## Metabolites identified in stems of adult melon (Cucumis melo) plants grown from untreated seeds

Stem sections were taken from adult melon plants grown from seeds that received no bacterial treatment. They serve as controls for plants grown from seeds coated with Bacillus subtilis, a soil bacterium used to promote plant growth. Each section was extracted with methanol and analysed by untargeted LC-MS/MS. Compounds were named by library matching of their fragment spectra.

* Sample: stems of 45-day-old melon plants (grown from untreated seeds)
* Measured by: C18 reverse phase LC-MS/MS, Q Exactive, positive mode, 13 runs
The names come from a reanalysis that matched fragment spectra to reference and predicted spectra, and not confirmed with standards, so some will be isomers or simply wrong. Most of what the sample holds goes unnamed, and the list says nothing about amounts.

| Compound | Runs found in |
| --- | --- |
| Pantothenic acid | 13/13 |
| Citric acid | 12/13 |
| Pinoresinol | 10/13 |
| Spermine | 9/13 |
| N-Acetylproline | 5/13 |
| Loliolide | 3/13 |
| Dihydroactinidiolide | 2/13 |

Pinoresinol is a lignan formed from monolignols, the building blocks of lignin, so it fits a woody, vascular tissue such as stem. Spermine is a polyamine found widely in plant cells. All names are putative library matches, and the list is far from a complete inventory. The runs are stem sections taken from a small number of plants, so they are not independent plants.